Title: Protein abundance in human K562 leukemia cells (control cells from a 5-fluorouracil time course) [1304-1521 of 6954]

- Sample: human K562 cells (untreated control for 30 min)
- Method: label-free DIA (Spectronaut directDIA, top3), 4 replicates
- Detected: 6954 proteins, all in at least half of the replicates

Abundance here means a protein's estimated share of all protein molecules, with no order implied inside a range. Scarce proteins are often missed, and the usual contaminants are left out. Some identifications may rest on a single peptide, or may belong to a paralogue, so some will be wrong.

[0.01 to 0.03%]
- ACTR1A Alpha-centractin
- ACTR2 Actin-related protein 2
- AHCYL1 S-adenosylhomocysteine hydrolase-like protein 1
- ALDH1B1 Aldehyde dehydrogenase X, mitochondrial
- ARL2 ADP-ribosylation factor-like protein 2
- ARPC1B Actin-related protein 2/3 complex subunit 1B
- ATP5PF ATP synthase peripheral stalk subunit F6, mitochondrial
- BCLAF1 Bcl-2-associated transcription factor 1
- BID BH3-interacting domain death agonist
- BTF3L4 Transcription factor BTF3 homolog 4
- BUD31 Protein BUD31 homolog
- CARM1 Histone-arginine methyltransferase CARM1
- CHD4 Chromodomain-helicase-DNA-binding protein 4
- CHERP Calcium homeostasis endoplasmic reticulum protein
- CHMP2A Charged multivesicular body protein 2a
- CLTB Clathrin light chain B
- CLUH Clustered mitochondria protein homolog
- CNRIP1 CB1 cannabinoid receptor-interacting protein 1
- COPS2 COP9 signalosome complex subunit 2
- CPT1A Carnitine O-palmitoyltransferase 1, liver isoform
- CSNK1A1 Casein kinase I isoform alpha
- CSNK2A1 Casein kinase II subunit alpha
- DAP3 Small ribosomal subunit protein mS29
- DDX27 Probable ATP-dependent RNA helicase DDX27
- DDX47 Probable ATP-dependent RNA helicase DDX47
- DDX55 ATP-dependent RNA helicase DDX55
- DIABLO Diablo IAP-binding mitochondrial protein
- DNAAF5 Dynein axonemal assembly factor 5
- DNAJC4 DnaJ homolog subfamily C member 4
- EIF4G3 Eukaryotic translation initiation factor 4 gamma 3
- ELAPOR1 Endosome/lysosome-associated apoptosis and autophagy regulator 1
- ELOB Elongin-B
- EMC1 ER membrane protein complex subunit 1
- FAM98B Protein FAM98B
- FIP1L1 Pre-mRNA 3'-end-processing factor FIP1
- FLOT2 Flotillin-2
- GABARAPL2 Gamma-aminobutyric acid receptor-associated protein-like 2
- GALE UDP-glucose 4-epimerase
- GALK1 Galactokinase
- GEMIN5 Gem-associated protein 5
- GGH Gamma-glutamyl hydrolase
- GNL1 Guanine nucleotide-binding protein-like 1
- GNL3 Guanine nucleotide-binding protein-like 3
- GOLGA2 Golgin subfamily A member 2
- HCCS Holocytochrome c-type synthase
- HDAC2 Histone deacetylase 2
- HDHD5 Haloacid dehalogenase-like hydrolase domain-containing 5
- HDLBP Vigilin
- HIRA Protein HIRA
- HNRNPUL1 Heterogeneous nuclear ribonucleoprotein U-like protein 1
- HSD17B11 Estradiol 17-beta-dehydrogenase 11
- HSD17B4 Peroxisomal multifunctional enzyme type 2
- IFITM3 Interferon-induced transmembrane protein 3
- ISOC2 Isochorismatase domain-containing protein 2
- LAMTOR2 Ragulator complex protein LAMTOR2
- LSM6 U6 snRNA-associated Sm-like protein LSm6
- LSS Lanosterol synthase
- LYRM7 Complex III assembly factor LYRM7
- MAT2B Methionine adenosyltransferase 2 subunit beta
- MLEC Malectin
- MRPL39 Large ribosomal subunit protein mL39
- MRPL58 Large ribosomal subunit protein mL62
- MRPS28 Small ribosomal subunit protein bS1m
- NDUFAF2 NADH dehydrogenase [ubiquinone] 1 alpha subcomplex assembly factor 2
- NDUFB10 NADH dehydrogenase [ubiquinone] 1 beta subcomplex subunit 10
- NRAS GTPase NRas
- NRDC Nardilysin
- NUMA1 Nuclear mitotic apparatus protein 1
- NUP54 Nucleoporin p54
- P3H1 Prolyl 3-hydroxylase 1
- PCYOX1 Prenylcysteine oxidase 1
- PDCD10 Programmed cell death protein 10
- PLD3 5'-3' exonuclease PLD3
- PLEC Plectin
- PLIN2 Perilipin-2
- PRKRA Interferon-inducible double-stranded RNA-dependent protein kinase activator A
- PSMD4 26S proteasome non-ATPase regulatory subunit 4
- PTBP3 Polypyrimidine tract-binding protein 3
- PTTG1IP Pituitary tumor-transforming gene 1 protein-interacting protein
- PUS1 Pseudouridylate synthase 1 homolog
- RAD50 DNA repair protein RAD50
- RBM28 RNA-binding protein 28
- RFC5 Replication factor C subunit 5
- RPA2 Replication protein A 32 kDa subunit
- RPS23 Small ribosomal subunit protein uS12
- RRP1 Ribosomal RNA processing protein 1 homolog A
- RRP15 RRP15-like protein
- RRP1B Ribosomal RNA processing protein 1 homolog B
- RRS1 Ribosome biogenesis regulatory protein homolog
- SEH1L Nucleoporin SEH1
- SEPTIN5 Septin-5
- SH3BGRL3 SH3 domain-binding glutamic acid-rich-like protein 3
- SLC25A10 Mitochondrial dicarboxylate carrier
- SLC25A21 Mitochondrial 2-oxodicarboxylate carrier
- SLC2A1 Solute carrier family 2, facilitated glucose transporter member 1
- SMC2 Structural maintenance of chromosomes protein 2
- SRSF10 Serine/arginine-rich splicing factor 10
- STAT1 Signal transducer and activator of transcription 1-alpha/beta
- SUCLA2 Succinate--CoA ligase [ADP-forming] subunit beta, mitochondrial
- SUCLG1 Succinate--CoA ligase [ADP/GDP-forming] subunit alpha, mitochondrial
- SUMF2 Inactive C-alpha-formylglycine-generating enzyme 2
- THOC3 THO complex subunit 3
- TIAL1 Nucleolysin TIAR
- TOMM5 Mitochondrial import receptor subunit TOM5 homolog
- TRIM25 E3 ubiquitin/ISG15 ligase TRIM25
- TUBB2B Tubulin beta-2B chain
- UBL4A Ubiquitin-like protein 4A
- UBL5 Ubiquitin-like protein 5
- VASP Vasodilator-stimulated phosphoprotein
- WDR18 WD repeat-containing protein 18
- XPOT Exportin-T
- ZPR1 Zinc finger protein ZPR1

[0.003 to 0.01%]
- ABHD14B Putative protein-lysine deacylase ABHD14B
- ACTR1B Beta-centractin
- ADAR Double-stranded RNA-specific adenosine deaminase
- AK4 Adenylate kinase 4, mitochondrial
- ANKRD29 Ankyrin repeat domain-containing protein 29
- AP3B1 AP-3 complex subunit beta-1
- ARF6 ADP-ribosylation factor 6
- ARPC5L Actin-related protein 2/3 complex subunit 5-like protein
- ASH2L Set1/Ash2 histone methyltransferase complex subunit ASH2
- BAX Apoptosis regulator BAX
- BCAM Basal cell adhesion molecule
- CCAR1 Cell division cycle and apoptosis regulator protein 1
- CCAR2 Cell cycle and apoptosis regulator protein 2
- CDC45 Cell division control protein 45 homolog
- CDK11B Cyclin-dependent kinase 11B
- CFAP20 Cilia- and flagella-associated protein 20
- CHMP4B Charged multivesicular body protein 4b
- CHP1 Calcineurin B homologous protein 1
- CLINT1 Clathrin interactor 1
- CNOT1 CCR4-NOT transcription complex subunit 1
- COPS5 COP9 signalosome complex subunit 5
- CTBP1 C-terminal-binding protein 1
- DAZAP1 DAZ-associated protein 1
- DCPS m7GpppX diphosphatase
- DDX54 ATP-dependent RNA helicase DDX54
- DIMT1 Dimethyladenosine transferase
- DNAJC2 DnaJ homolog subfamily C member 2
- DYNC1I2 Cytoplasmic dynein 1 intermediate chain 2
- ECPAS Proteasome adapter and scaffold protein ECM29
- EIF4A2 Eukaryotic initiation factor 4A-II
- EPHX1 Epoxide hydrolase 1
- ERAP1 Endoplasmic reticulum aminopeptidase 1
- EXOSC2 Exosome complex component RRP4
- FAF2 FAS-associated factor 2
- FAHD2A Oxaloacetate tautomerase FAHD2A, mitochondrial
- FDFT1 Squalene synthase
- FTSJ3 pre-rRNA 2'-O-ribose RNA methyltransferase FTSJ3
- FXR2 RNA-binding protein FXR2
- GALM Galactose mutarotase
- GATD3 Glutamine amidotransferase-like class 1 domain-containing protein 3, mitochondrial
- GRB2 Growth factor receptor-bound protein 2
- H1-3 Histone H1.3
- H3C1 Histone H3.1
- HIGD1A HIG1 domain family member 1A, mitochondrial
- HNRNPLL Heterogeneous nuclear ribonucleoprotein L-like
- HOXD8 Homeobox protein Hox-D8
- HSDL2 Hydroxysteroid dehydrogenase-like protein 2
- KPNA6 Importin subunit alpha-7
- LAS1L Ribosomal biogenesis protein LAS1L
- LSM1 U6 snRNA-associated Sm-like protein LSm1
- LTN1 E3 ubiquitin-protein ligase listerin
- MACF1 Microtubule-actin cross-linking factor 1, isoforms 1/2/3/4/5
- MRPL43 Large ribosomal subunit protein mL43
- MRPL45 Large ribosomal subunit protein mL45
- MRPS7 Small ribosomal subunit protein uS7m
- MT-ND2 NADH-ubiquinone oxidoreductase chain 2
- MTA3 Metastasis-associated protein MTA3
- MYCBP c-Myc-binding protein
- NBN Nibrin
- NDUFC2 NADH dehydrogenase [ubiquinone] 1 subunit C2
- NDUFS5 NADH dehydrogenase [ubiquinone] iron-sulfur protein 5
- NIPSNAP2 Protein NipSnap homolog 2
- PCNP PEST proteolytic signal-containing nuclear protein
- PFKFB4 6-phosphofructo-2-kinase/fructose-2,6-bisphosphatase 4
- PGM2 Phosphopentomutase
- PLOD2 Procollagen-lysine,2-oxoglutarate 5-dioxygenase 2
- PLP2 Proteolipid protein 2
- PNN Pinin
- POLR3C DNA-directed RNA polymerase III subunit RPC3
- PPP1CB Serine/threonine-protein phosphatase PP1-beta catalytic subunit
- PPP2R2A Serine/threonine-protein phosphatase 2A 55 kDa regulatory subunit B alpha isoform
- PPP3CA Protein phosphatase 3 catalytic subunit alpha
- PPP4C Serine/threonine-protein phosphatase 4 catalytic subunit
- PRKAA1 5'-AMP-activated protein kinase catalytic subunit alpha-1
- PRKAG1 5'-AMP-activated protein kinase subunit gamma-1
- PRPF3 U4/U6 small nuclear ribonucleoprotein Prp3
- PRPF38A Pre-mRNA-splicing factor 38A
- PRPF4 U4/U6 small nuclear ribonucleoprotein Prp4
- PRPSAP2 Phosphoribosyl pyrophosphate synthase-associated protein 2
- RAB18 Ras-related protein Rab-18
- RBM4B RNA-binding protein 4B
- RBX1 E3 ubiquitin-protein ligase RBX1
- RPL7L1 Ribosomal protein uL30-like
- RSU1 Ras suppressor protein 1
- SART3 Spliceosome associated factor 3, U4/U6 recycling protein
- SEMA4C Semaphorin-4C
- SLC37A4 Glucose-6-phosphate exchanger SLC37A4
- SNRPF Small nuclear ribonucleoprotein F
- SNX2 Sorting nexin-2
- SPCS3 Signal peptidase complex subunit 3
- SPTBN2 Spectrin beta chain, non-erythrocytic 2
- SRP54 Signal recognition particle subunit SRP54
- SRPK1 SRSF protein kinase 1
- STK26 Serine/threonine-protein kinase 26
- STRBP Spermatid perinuclear RNA-binding protein
- TFAM Transcription factor A, mitochondrial
- THOC1 THO complex subunit 1
- TIMM13 Mitochondrial import inner membrane translocase subunit Tim13
- TIMM9 Mitochondrial import inner membrane translocase subunit Tim9
- TMED7 Transmembrane emp24 domain-containing protein 7
- TMEM68 DGAT1/2-independent enzyme synthesizing storage lipids
- TSFM Elongation factor Ts, mitochondrial
- TUBB3 Tubulin beta-3 chain
- TXNL1 Thioredoxin-like protein 1
- UBQLN1 Ubiquilin-1
- USP39 Ubiquitin carboxyl-terminal hydrolase 39